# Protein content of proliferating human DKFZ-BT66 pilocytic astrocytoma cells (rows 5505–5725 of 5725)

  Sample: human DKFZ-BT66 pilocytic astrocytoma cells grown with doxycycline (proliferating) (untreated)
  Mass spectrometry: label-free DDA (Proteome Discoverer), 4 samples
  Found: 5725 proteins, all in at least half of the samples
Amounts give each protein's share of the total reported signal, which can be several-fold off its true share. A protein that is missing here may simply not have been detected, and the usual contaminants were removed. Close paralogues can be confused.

| rank | gene name | share (ppm) |
| --- | --- | --- |
| 5505 | ATP11B | 0.37 |
| 5506 | LYN | 0.37 |
| 5507 | NDEL1 | 0.37 |
| 5508 | SBNO1 | 0.37 |
| 5509 | FNDC1 | 0.37 |
| 5510 | ZFYVE1 | 0.37 |
| 5511 | RNASEH1 | 0.36 |
| 5512 | SEC11C | 0.36 |
| 5513 | ZNF280C | 0.36 |
| 5514 | USP20 | 0.36 |
| 5515 | GTPBP3 | 0.36 |
| 5516 | BLTP2 | 0.35 |
| 5517 | ACTR5 | 0.35 |
| 5518 | DMAP1 | 0.35 |
| 5519 | MCRIP2 | 0.35 |
| 5520 | MAOB | 0.34 |
| 5521 | PHF10 | 0.33 |
| 5522 | BTBD1 | 0.33 |
| 5523 | SPG11 | 0.33 |
| 5524 | PEG10 | 0.33 |
| 5525 | TICRR | 0.33 |
| 5526 | NRDE2 | 0.32 |
| 5527 | CCND2 | 0.32 |
| 5528 | THADA | 0.32 |
| 5529 | HMGN3 | 0.32 |
| 5530 | DDX3Y | 0.32 |
| 5531 | RPP25L | 0.31 |
| 5532 | CTU2 | 0.31 |
| 5533 | CEP250 | 0.31 |
| 5534 | PLSCR3 | 0.31 |
| 5535 | OTUD7B | 0.3 |
| 5536 | PDK1 | 0.3 |
| 5537 | ELK3 | 0.3 |
| 5538 | FBXO21 | 0.3 |
| 5539 | LIN37 | 0.3 |
| 5540 | CBARP | 0.3 |
| 5541 | ALDH1A1 | 0.3 |
| 5542 | CCPG1 | 0.3 |
| 5543 | MTG2 | 0.3 |
| 5544 | CCDC90B | 0.29 |
| 5545 | INTS12 | 0.29 |
| 5546 | EEF1A2 | 0.29 |
| 5547 | ABI3 | 0.29 |
| 5548 | NACC2 | 0.29 |
| 5549 | TTI2 | 0.29 |
| 5550 | FHIP2B | 0.29 |
| 5551 | AFF4 | 0.28 |
| 5552 | KYAT1 | 0.28 |
| 5553 | LRRC8D | 0.28 |
| 5554 | CTCF | 0.28 |
| 5555 | SAMD1 | 0.27 |
| 5556 | MBP | 0.27 |
| 5557 | NFIA | 0.27 |
| 5558 | CCDC88A | 0.27 |
| 5559 | PAG1 | 0.27 |
| 5560 | COBLL1 | 0.27 |
| 5561 | DPH5 | 0.27 |
| 5562 | ARHGEF17 | 0.27 |
| 5563 | SPRED1 | 0.27 |
| 5564 | DENND1A | 0.26 |
| 5565 | NSMCE3 | 0.26 |
| 5566 | BBS1 | 0.26 |
| 5567 | TNRC6B | 0.26 |
| 5568 | PRKACB | 0.26 |
| 5569 | NFX1 | 0.25 |
| 5570 | TSC22D2 | 0.25 |
| 5571 | KIF7 | 0.25 |
| 5572 | FAT4 | 0.25 |
| 5573 | AEBP2 | 0.25 |
| 5574 | ZBTB40 | 0.25 |
| 5575 | STRBP | 0.25 |
| 5576 | MYSM1 | 0.25 |
| 5577 | MAP4K3 | 0.24 |
| 5578 | BCL9 | 0.24 |
| 5579 | DNMT3A | 0.24 |
| 5580 | ARID4B | 0.24 |
| 5581 | BAP1 | 0.24 |
| 5582 | GSTM4 | 0.24 |
| 5583 | PDGFRB | 0.23 |
| 5584 | TANK | 0.23 |
| 5585 | PHF8 | 0.23 |
| 5586 | PRKD3 | 0.23 |
| 5587 | PRMT6 | 0.22 |
| 5588 | AP3M2 | 0.22 |
| 5589 | MAP3K6 | 0.22 |
| 5590 | RDH13 | 0.22 |
| 5591 | PLXNA3 | 0.22 |
| 5592 | MB21D2 | 0.21 |
| 5593 | PHF23 | 0.21 |
| 5594 | BCL7A | 0.21 |
| 5595 | IFNGR1 | 0.21 |
| 5596 | SVEP1 | 0.21 |
| 5597 | ZBTB8OS | 0.21 |
| 5598 | NSUN5 | 0.21 |
| 5599 | NEK1 | 0.2 |
| 5600 | CDK16 | 0.2 |
| 5601 | RAB11FIP2 | 0.2 |
| 5602 | DCBLD1 | 0.2 |
| 5603 | CASP8AP2 | 0.19 |
| 5604 | FGD1 | 0.19 |
| 5605 | ZNF367 | 0.19 |
| 5606 | LTBP3 | 0.19 |
| 5607 | DVL2 | 0.19 |
| 5608 | DIP2C | 0.19 |
| 5609 | MLPH | 0.19 |
| 5610 | LAMA2 | 0.18 |
| 5611 | PRRX2 | 0.18 |
| 5612 | CCDC43 | 0.18 |
| 5613 | GTPBP8 | 0.18 |
| 5614 | LAYN | 0.18 |
| 5615 | ZNF579 | 0.18 |
| 5616 | PUDP | 0.18 |
| 5617 | JADE3 | 0.18 |
| 5618 | KDM2B | 0.17 |
| 5619 | TLE2 | 0.17 |
| 5620 | TRAF1 | 0.17 |
| 5621 | TCP11L1 | 0.17 |
| 5622 | MED13 | 0.17 |
| 5623 | WDR59 | 0.17 |
| 5624 | ANAPC2 | 0.16 |
| 5625 | CASKIN2 | 0.16 |
| 5626 | MVK | 0.16 |
| 5627 | ABCB8 | 0.16 |
| 5628 | PGAP1 | 0.16 |
| 5629 | TEAD3 | 0.16 |
| 5630 | PRKAR1B | 0.15 |
| 5631 | TCEAL5 | 0.15 |
| 5632 | TMCC3 | 0.15 |
| 5633 | CHST12 | 0.15 |
| 5634 | BTN3A2 | 0.15 |
| 5635 | FAM234A | 0.15 |
| 5636 | N4BP2 | 0.15 |
| 5637 | FAHD2B | 0.15 |
| 5638 | NRBP2 | 0.15 |
| 5639 | DDR1 | 0.15 |
| 5640 | SPRED2 | 0.15 |
| 5641 | GRK5 | 0.14 |
| 5642 | SLC38A5 | 0.14 |
| 5643 | TNFAIP1 | 0.14 |
| 5644 | LACC1 | 0.14 |
| 5645 | HIVEP3 | 0.13 |
| 5646 | KDM4A | 0.13 |
| 5647 | SYNC | 0.13 |
| 5648 | RUSC2 | 0.13 |
| 5649 | SUPT7L | 0.13 |
| 5650 | C9orf40 | 0.12 |
| 5651 | STRIP2 | 0.12 |
| 5652 | CENPT | 0.12 |
| 5653 | CC2D1B | 0.12 |
| 5654 | DENND5A | 0.12 |
| 5655 | PODXL | 0.12 |
| 5656 | GMPR | 0.12 |
| 5657 | GPR161 | 0.12 |
| 5658 | MAD2L1BP | 0.12 |
| 5659 | NLRP1 | 0.11 |
| 5660 | MRTFA | 0.11 |
| 5661 | PMS2 | 0.11 |
| 5662 | KIAA1671 | 0.11 |
| 5663 | HEATR5B | 0.11 |
| 5664 | NHSL2 | 0.11 |
| 5665 | SLC4A8 | 0.11 |
| 5666 | SAA1 | 0.11 |
| 5667 | RBL2 | 0.1 |
| 5668 | PIKFYVE | 0.1 |
| 5669 | REEP4 | 0.1 |
| 5670 | ANK2 | 0.1 |
| 5671 | AGR2 | 0.1 |
| 5672 | LRSAM1 | 0.1 |
| 5673 | TBC1D2 | 0.1 |
| 5674 | PRICKLE2 | 0.098 |
| 5675 | CENPC | 0.096 |
| 5676 | ARID4A | 0.095 |
| 5677 | SSX2IP | 0.094 |
| 5678 | DOT1L | 0.093 |
| 5679 | RNF169 | 0.092 |
| 5680 | GEMIN6 | 0.09 |
| 5681 | MAST3 | 0.089 |
| 5682 | SPTLC3 | 0.089 |
| 5683 | ZFPM1 | 0.085 |
| 5684 | SHROOM3 | 0.083 |
| 5685 | AKR1C2 | 0.081 |
| 5686 | FBXL18 | 0.081 |
| 5687 | TAF7 | 0.08 |
| 5688 | CPNE8 | 0.077 |
| 5689 | ARHGAP32 | 0.076 |
| 5690 | PAIP2 | 0.075 |
| 5691 | NUF2 | 0.075 |
| 5692 | FBXO17 | 0.071 |
| 5693 | SLC25A46 | 0.069 |
| 5694 | SLC12A6 | 0.068 |
| 5695 | CHD7 | 0.066 |
| 5696 | OGFOD2 | 0.065 |
| 5697 | CPVL | 0.063 |
| 5698 | RILPL1 | 0.063 |
| 5699 | ZSCAN18 | 0.059 |
| 5700 | USP9Y | 0.058 |
| 5701 | ZFYVE19 | 0.057 |
| 5702 | BRPF3 | 0.057 |
| 5703 | RXRA | 0.054 |
| 5704 | HECW1 | 0.051 |
| 5705 | TUBGCP5 | 0.049 |
| 5706 | CALB2 | 0.044 |
| 5707 | KDM4B | 0.042 |
| 5708 | HMGN5 | 0.042 |
| 5709 | IQSEC2 | 0.039 |
| 5710 | ESCO2 | 0.038 |
| 5711 | MGRN1 | 0.038 |
| 5712 | OTULIN | 0.035 |
| 5713 | CLMN | 0.031 |
| 5714 | MRPL30 | 0.031 |
| 5715 | SIRT2 | 0.03 |
| 5716 | SLC4A2 | 0.03 |
| 5717 | ENSEMBL:ENSBTAP00000006074 | 0.029 |
| 5718 | ADAMTSL4 | 0.027 |
| 5719 | PRUNE2 | 0.024 |
| 5720 | MDK | 0.02 |
| 5721 | OAS1 | 0.02 |
| 5722 | CERT1 | 0.019 |
| 5723 | TAF1 | 0.016 |
| 5724 | MUC5AC | 0.015 |
| 5725 | FST | 0.01 |